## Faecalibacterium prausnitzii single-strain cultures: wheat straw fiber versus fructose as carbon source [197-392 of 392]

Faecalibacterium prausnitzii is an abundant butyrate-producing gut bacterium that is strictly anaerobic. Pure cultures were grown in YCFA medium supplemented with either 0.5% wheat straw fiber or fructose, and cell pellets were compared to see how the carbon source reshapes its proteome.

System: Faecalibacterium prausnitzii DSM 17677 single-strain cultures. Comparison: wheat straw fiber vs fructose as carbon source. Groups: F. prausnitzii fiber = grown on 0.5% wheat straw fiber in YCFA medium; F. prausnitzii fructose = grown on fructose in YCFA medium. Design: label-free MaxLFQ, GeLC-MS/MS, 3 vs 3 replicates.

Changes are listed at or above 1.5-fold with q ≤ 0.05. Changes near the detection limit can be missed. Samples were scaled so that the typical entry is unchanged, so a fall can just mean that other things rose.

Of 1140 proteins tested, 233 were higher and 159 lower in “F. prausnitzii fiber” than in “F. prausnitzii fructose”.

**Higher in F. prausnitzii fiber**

| Id | Description | Fold change | Same direction in |
| --- | --- | --- | --- |
| WP_005932969.1 | agmatinase | 3.1-fold | 3/3 |
| WP_035393193.1 | glucosamine-6-phosphate deaminase | 3.1-fold | 3/3 |
| WP_005932167.1 | SPFH domain-containing protein | 3-fold | 3/3 |
| WP_035393488.1 | thioredoxin, partial | 3-fold | 3/3 |
| WP_005929471.1 | phosphoglycerate dehydrogenase | 3-fold | 3/3 |
| WP_005932123.1 | glutamine--fructose-6-phosphate transaminase (isomerizing) | 3-fold | 3/3 |
| WP_005930190.1 | phosphoenolpyruvate--protein phosphotransferase | 3-fold | 3/3 |
| WP_005936500.1 | dTDP-glucose 4,6-dehydratase | 3-fold | 3/3 |
| WP_005932908.1 | formate--tetrahydrofolate ligase | 3-fold | 3/3 |
| WP_005931481.1 | transglycosylase domain-containing protein | 3-fold | 3/3 |
| WP_035394840.1 | ACP S-malonyltransferase | 2.9-fold | 3/3 |
| WP_005933799.1 | helix-turn-helix domain-containing protein | 2.9-fold | 3/3 |
| WP_005929208.1 | M18 family aminopeptidase | 2.9-fold | 3/3 |
| WP_005935147.1 | RnfABCDGE type electron transport complex subunit D | 2.9-fold | 3/3 |
| WP_035394613.1 | response regulator transcription factor | 2.9-fold | 3/3 |
| WP_035393517.1 | DUF348 domain-containing protein | 2.8-fold | 3/3 |
| FAEPRAA2165_01342 | Microbial anti-inflammatory molecule | 2.8-fold | 3/3 |
| WP_035394877.1 | twin-arginine translocation signal domain-containing protein | 2.8-fold | 3/3 |
| WP_005932320.1 | YhcH/YjgK/YiaL family protein | 2.8-fold | 3/3 |
| WP_005934875.1 | ribonuclease Y | 2.7-fold | 3/3 |
| WP_005935149.1 | FMN-binding protein | 2.7-fold | 3/3 |
| WP_005934224.1 | preprotein translocase subunit YajC | 2.7-fold | 3/3 |
| WP_005935201.1 | bifunctional folylpolyglutamate synthase/dihydrofolate synthase | 2.7-fold | 3/3 |
| WP_005929329.1 | glycosyltransferase family 2 protein | 2.7-fold | 3/3 |
| WP_005932968.1 | saccharopine dehydrogenase family protein | 2.7-fold | 3/3 |
| WP_035394906.1 | peptidylprolyl isomerase | 2.7-fold | 3/3 |
| WP_147585144.1 | pyruvate kinase | 2.7-fold | 2/2 |
| WP_005935155.1 | RnfABCDGE type electron transport complex subunit B | 2.7-fold | 3/3 |
| WP_050762771.1 | hypothetical protein | 2.6-fold | 3/3 |
| WP_005935295.1 | acyl carrier protein | 2.6-fold | 3/3 |
| WP_005929949.1 | helix-turn-helix transcriptional regulator | 2.6-fold | 3/3 |
| WP_005932729.1 | pyrroline-5-carboxylate reductase | 2.6-fold | 3/3 |
| WP_005931794.1 | transporter substrate-binding domain-containing protein | 2.6-fold | 3/3 |
| WP_099357296.1 | FtsX-like permease family protein | 2.6-fold | 3/3 |
| WP_005930182.1 | NADP-dependent isocitrate dehydrogenase | 2.5-fold | 3/3 |
| WP_005928686.1 | twin-arginine translocation signal domain-containing protein | 2.5-fold | 3/3 |
| WP_035394800.1 | BMP family ABC transporter substrate-binding protein | 2.5-fold | 3/3 |
| WP_005932189.1 | 5-(carboxyamino)imidazole ribonucleotide mutase | 2.4-fold | 3/3 |
| WP_005934492.1 | glutamine synthetase | 2.4-fold | 3/3 |
| WP_005928513.1 | dipeptide epimerase | 2.4-fold | 3/3 |
| WP_097771883.1 | CTP synthase | 2.4-fold | 3/3 |
| WP_005930161.1 | UDP-N-acetylglucosamine diphosphorylase | 2.4-fold | 3/3 |
| WP_005935210.1 | hypothetical protein | 2.4-fold | 3/3 |
| WP_005932199.1 | phosphoribosylaminoimidazolecarboxamide formyltransferase | 2.4-fold | 3/3 |
| WP_005934701.1 | response regulator transcription factor | 2.4-fold | 3/3 |
| WP_005930084.1 | glycoside hydrolase family 2 | 2.4-fold | 3/3 |
| WP_005932162.1 | HlyD family efflux transporter periplasmic adaptor subunit | 2.4-fold | 3/3 |
| WP_005930275.1 | F0F1 ATP synthase subunit B | 2.4-fold | 3/3 |
| WP_005931030.1 | NAD(+) synthase | 2.4-fold | 3/3 |
| WP_099357268.1 | hypothetical protein | 2.4-fold | 3/3 |
| WP_005934646.1 | twin-arginine translocase TatA/TatE family subunit | 2.3-fold | 3/3 |
| WP_005929305.1 | 1-acyl-sn-glycerol-3-phosphate acyltransferase | 2.3-fold | 2/2 |
| WP_005931038.1 | transcriptional regulator | 2.3-fold | 3/3 |
| WP_005928624.1 | helix-turn-helix domain-containing protein | 2.3-fold | 3/3 |
| WP_005933052.1 | TlpA family protein disulfide reductase | 2.3-fold | 3/3 |
| WP_005930465.1 | 2-hydroxyglutaryl-CoA dehydratase | 2.3-fold | 3/3 |
| WP_005933144.1 | ABC transporter ATP-binding protein | 2.3-fold | 3/3 |
| WP_097770458.1 | Cof-type HAD-IIB family hydrolase | 2.3-fold | 3/3 |
| WP_005931050.1 | pyruvate kinase | 2.3-fold | 3/3 |
| WP_005933898.1 | NADP-specific glutamate dehydrogenase | 2.3-fold | 3/3 |
| WP_099357345.1 | SDR family oxidoreductase | 2.3-fold | 3/3 |
| WP_005931155.1 | hypothetical protein | 2.3-fold | 3/3 |
| WP_005936481.1 | sporulation protein SpoIID | 2.3-fold | 3/3 |
| WP_005935122.1 | response regulator transcription factor | 2.2-fold | 3/3 |
| WP_050762763.1 | M24 family metallopeptidase | 2.2-fold | 3/3 |
| WP_005929072.1 | magnesium transporter | 2.2-fold | 3/3 |
| WP_005934692.1 | DEAD/DEAH box helicase | 2.2-fold | 3/3 |
| WP_099357203.1 | penicillin-binding protein | 2.2-fold | 3/3 |
| WP_005934917.1 | 50S ribosomal protein L2 | 2.2-fold | 3/3 |
| WP_082210798.1 | recombinase RecA | 2.2-fold | 3/3 |
| WP_005930096.1 | hypothetical protein | 2.2-fold | 3/3 |
| WP_005936491.1 | glucose-1-phosphate thymidylyltransferase RfbA | 2.2-fold | 3/3 |
| WP_005930583.1 | DUF4300 family protein | 2.2-fold | 3/3 |
| WP_005931123.1 | sugar transferase | 2.1-fold | 2/2 |
| WP_035394253.1 | amidohydrolase | 2.1-fold | 3/3 |
| WP_005933531.1 | hypothetical protein | 2.1-fold | 3/3 |
| WP_005932117.1 | class I SAM-dependent RNA methyltransferase | 2.1-fold | 3/3 |
| WP_005934828.1 | hypothetical protein | 2.1-fold | 3/3 |
| WP_005935141.1 | hypothetical protein | 2.1-fold | 3/3 |
| WP_005932972.1 | aminotransferase class I/II-fold pyridoxal phosphate-dependent enzyme | 2.1-fold | 3/3 |
| WP_035394357.1 | alpha/beta hydrolase | 2.1-fold | 3/3 |
| WP_005933163.1 | HlyD family efflux transporter periplasmic adaptor subunit | 2.1-fold | 3/3 |
| WP_005932539.1 | chaperonin GroEL | 2-fold | 3/3 |
| WP_005929682.1 | hypothetical protein | 2-fold | 3/3 |
| WP_005935188.1 | ABC transporter ATP-binding protein | 2-fold | 3/3 |
| WP_005930023.1 | phosphoglucosamine mutase | 2-fold | 3/3 |
| WP_005930392.1 | PTS transporter subunit EIIA | 2-fold | 3/3 |
| WP_005932243.1 | twin-arginine translocation signal domain-containing protein | 2-fold | 3/3 |
| WP_005935299.1 | acetyl-CoA carboxylase carboxyltransferase subunit alpha | 2-fold | 3/3 |
| WP_005935303.1 | DUF561 domain-containing protein | 2-fold | 3/3 |
| WP_098924759.1 | ABC transporter permease | 2-fold | 3/3 |
| WP_035393658.1 | RluA family pseudouridine synthase | 2-fold | 3/3 |
| WP_099357172.1 | hypothetical protein | 1.9-fold | 3/3 |
| WP_035393213.1 | hypothetical protein | 1.9-fold | 3/3 |
| WP_005931883.1 | NADH:flavin oxidoreductase | 1.9-fold | 3/3 |
| WP_035393272.1 | flagellar protein FliT | 1.9-fold | 3/3 |
| WP_005931780.1 | acyl--CoA ligase | 1.9-fold | 3/3 |
| WP_005935028.1 | ABC transporter ATP-binding protein | 1.8-fold | 3/3 |
| WP_005934708.1 | diguanylate cyclase | 1.8-fold | 3/3 |
| WP_005931522.1 | hypothetical protein | 1.8-fold | 3/3 |
| WP_005934693.1 | DUF1015 domain-containing protein | 1.8-fold | 3/3 |
| WP_005932200.1 | phosphoribosylamine--glycine ligase | 1.8-fold | 3/3 |
| WP_005930202.1 | RNA polymerase sigma factor | 1.8-fold | 3/3 |
| WP_035394619.1 | lysozyme M1 (1,4-beta-N-acetylmuramidase) | 1.8-fold | 3/3 |
| WP_005934694.1 | hypothetical protein | 1.8-fold | 3/3 |
| WP_005934505.1 | acetate kinase | 1.7-fold | 3/3 |
| WP_005929049.1 | 16S rRNA (cytidine(1402)-2'-O)-methyltransferase | 1.7-fold | 3/3 |
| WP_005931895.1 | MOSC domain-containing protein | 1.7-fold | 3/3 |
| WP_005929599.1 | DUF3048 domain-containing protein | 1.6-fold | 3/3 |
| WP_005933847.1 | DAK2 domain-containing protein | 1.6-fold | 3/3 |
| WP_035393570.1 | UTP--glucose-1-phosphate uridylyltransferase | 1.6-fold | 3/3 |
| WP_035393178.1 | transketolase | 1.6-fold | 3/3 |
| WP_005931925.1 | ferredoxin-like protein | 1.6-fold | 3/3 |
| WP_005935145.1 | electron transport complex subunit RsxC | 1.6-fold | 3/3 |
| WP_005929339.1 | ornithine carbamoyltransferase | 1.5-fold | 3/3 |

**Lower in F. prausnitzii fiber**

| Gene or accession | Protein | Fold change | Same direction in |
| --- | --- | --- | --- |
| WP_005932684.1 | DUF370 domain-containing protein | 2.3-fold | 3/3 |
| WP_005929020.1 | hypothetical protein | 2.3-fold | 3/3 |
| WP_005931471.1 | tagaturonate reductase | 2.3-fold | 3/3 |
| WP_005929274.1 | dihydroorotate dehydrogenase electron transfer subunit | 2.3-fold | 3/3 |
| WP_099357179.1 | DivIVA domain-containing protein | 2.3-fold | 3/3 |
| WP_005929448.1 | hypothetical protein | 2.3-fold | 3/3 |
| WP_005934249.1 | sugar phosphate isomerase/epimerase | 2.3-fold | 3/3 |
| WP_005931448.1 | PAC domain protein | 2.3-fold | 3/3 |
| WP_035394038.1 | Stp1/IreP family PP2C-type Ser/Thr phosphatase | 2.3-fold | 3/3 |
| WP_005934889.1 | response regulator transcription factor | 2.2-fold | 3/3 |
| WP_005932859.1 | HAD hydrolase-like protein | 2.2-fold | 3/3 |
| WP_005922676.1 | hypothetical protein | 2.2-fold | 3/3 |
| WP_005934318.1 | HPr(Ser) kinase/phosphatase | 2.2-fold | 3/3 |
| WP_005934938.1 | thymidine kinase | 2.2-fold | 3/3 |
| WP_005931478.1 | glucuronate isomerase | 2.2-fold | 3/3 |
| WP_005930299.1 | glucose-1-phosphate adenylyltransferase subunit GlgD | 2.2-fold | 3/3 |
| WP_005930383.1 | NADPH-dependent glutamate synthase | 2.1-fold | 3/3 |
| WP_035393704.1 | GntR family transcriptional regulator | 2.1-fold | 3/3 |
| WP_005934342.1 | trigger factor | 2.1-fold | 3/3 |
| WP_082210776.1 | alpha/beta hydrolase | 2.1-fold | 3/3 |
| WP_005931436.1 | sugar kinase | 2.1-fold | 3/3 |
| WP_035393394.1 | aminoacyl-tRNA hydrolase | 2.1-fold | 3/3 |
| WP_005931468.1 | altronate dehydratase | 2.1-fold | 3/3 |
| WP_005933031.1 | PTS sugar transporter subunit IIB | 2.1-fold | 3/3 |
| WP_005933125.1 | ribosome maturation factor RimP | 2.1-fold | 3/3 |
| WP_005934620.1 | YggS family pyridoxal phosphate-dependent enzyme | 2.1-fold | 3/3 |
| WP_035393349.1 | M15 family metallopeptidase | 2.1-fold | 3/3 |
| WP_005928461.1 | cytidylate kinase-like family protein | 2.1-fold | 3/3 |
| WP_082210765.1 | N4-gp56 family major capsid protein | 2.1-fold | 3/3 |
| WP_005935632.1 | hypothetical protein | 2.1-fold | 3/3 |
| WP_035393285.1 | orotate phosphoribosyltransferase | 2-fold | 3/3 |
| WP_005932740.1 | pantetheine-phosphate adenylyltransferase | 2-fold | 3/3 |
| WP_005933865.1 | flavodoxin-dependent (E)-4-hydroxy-3-methylbut-2-enyl-diphosphate synthase | 2-fold | 3/3 |
| WP_005931966.1 | bifunctional 5,10-methylenetetrahydrofolate dehydrogenase/5,10-methenyltetrahydrofolate cyclohydrolase | 2-fold | 3/3 |
| WP_005934878.1 | RidA family protein | 2-fold | 3/3 |
| WP_099357185.1 | noncanonical pyrimidine nucleotidase, YjjG family | 2-fold | 3/3 |
| WP_005936170.1 | rod shape-determining protein | 2-fold | 3/3 |
| WP_005929296.1 | deoxyribose-phosphate aldolase | 2-fold | 3/3 |
| WP_035394343.1 | 23S rRNA (uracil(1939)-C(5))-methyltransferase RlmD | 2-fold | 3/3 |
| WP_005931138.1 | type I glyceraldehyde-3-phosphate dehydrogenase | 2-fold | 3/3 |
| WP_005929018.1 | galactose mutarotase | 2-fold | 3/3 |
| WP_035393866.1 | ABC transporter ATP-binding protein | 2-fold | 3/3 |
| WP_005930302.1 | glucose-1-phosphate adenylyltransferase | 2-fold | 3/3 |
| WP_005932707.1 | UDP-N-acetylmuramoyl-L-alanine--D-glutamate ligase | 2-fold | 3/3 |
| WP_005935636.1 | cell division protein FtsZ | 1.9-fold | 3/3 |
| WP_005934774.1 | hypothetical protein | 1.9-fold | 3/3 |
| WP_005935175.1 | DegV family protein | 1.9-fold | 3/3 |
| WP_099357340.1 | translation initiation factor IF-3 | 1.9-fold | 3/3 |
| WP_005936462.1 | Fe-S-containing hydro-lyase | 1.9-fold | 3/3 |
| WP_005929264.1 | HU family DNA-binding protein | 1.9-fold | 3/3 |
| WP_035393707.1 | aldose epimerase | 1.9-fold | 3/3 |
| WP_005934514.1 | nucleoside hydrolase | 1.9-fold | 3/3 |
| WP_005931184.1 | transcription termination/antitermination protein NusG | 1.9-fold | 3/3 |
| WP_035395023.1 | ABC transporter ATP-binding protein | 1.9-fold | 3/3 |
| WP_005932195.1 | phosphoribosylglycinamide formyltransferase | 1.9-fold | 3/3 |
| WP_005930972.1 | phenylalanine--tRNA ligase subunit alpha | 1.9-fold | 3/3 |
| WP_005932884.1 | RdgB/HAM1 family non-canonical purine NTP pyrophosphatase | 1.9-fold | 3/3 |
| WP_005934211.1 | 4-hydroxy-tetrahydrodipicolinate synthase | 1.9-fold | 3/3 |
| WP_035393710.1 | tRNA (adenosine(37)-N6)-threonylcarbamoyltransferase complex ATPase subunit type 1 TsaE | 1.9-fold | 3/3 |
| WP_005932211.1 | rRNA pseudouridine synthase | 1.9-fold | 3/3 |
| WP_035393563.1 | sulfide/dihydroorotate dehydrogenase-like FAD/NAD-binding protein | 1.9-fold | 3/3 |
| WP_005934526.1 | iron-containing alcohol dehydrogenase | 1.8-fold | 3/3 |
| WP_005936540.1 | bifunctional homocysteine S-methyltransferase/methylenetetrahydrofolate reductase | 1.8-fold | 3/3 |
| WP_005934899.1 | type I methionyl aminopeptidase | 1.8-fold | 3/3 |
| WP_005930117.1 | Cof-type HAD-IIB family hydrolase | 1.8-fold | 3/3 |
| WP_035393594.1 | transcriptional regulator | 1.8-fold | 3/3 |
| WP_035394063.1 | peptide chain release factor 1 | 1.8-fold | 3/3 |
| WP_035394088.1 | 30S ribosomal protein S2 | 1.8-fold | 3/3 |
| WP_005929216.1 | hypothetical protein | 1.8-fold | 3/3 |
| WP_005934906.1 | 50S ribosomal protein L18 | 1.8-fold | 3/3 |
| WP_005929099.1 | NUDIX hydrolase | 1.8-fold | 3/3 |
| WP_005928429.1 | 3-deoxy-7-phosphoheptulonate synthase | 1.8-fold | 3/3 |
| WP_005932785.1 | aminopeptidase | 1.8-fold | 3/3 |
| WP_005928799.1 | MBL fold metallo-hydrolase | 1.8-fold | 3/3 |
| WP_005932642.1 | esterase family protein | 1.8-fold | 3/3 |
| WP_005931919.1 | hypothetical protein | 1.7-fold | 3/3 |
| WP_082210751.1 | histidinol-phosphatase HisJ family protein | 1.7-fold | 3/3 |
| WP_005930548.1 | elongation factor Tu | 1.7-fold | 3/3 |
| WP_005936151.1 | deoxynucleoside kinase | 1.7-fold | 3/3 |
| WP_005929303.1 | bifunctional 4-hydroxy-3-methylbut-2-enyl diphosphate reductase/30S ribosomal protein S1 | 1.7-fold | 3/3 |
| WP_005932693.1 | peptide deformylase | 1.7-fold | 3/3 |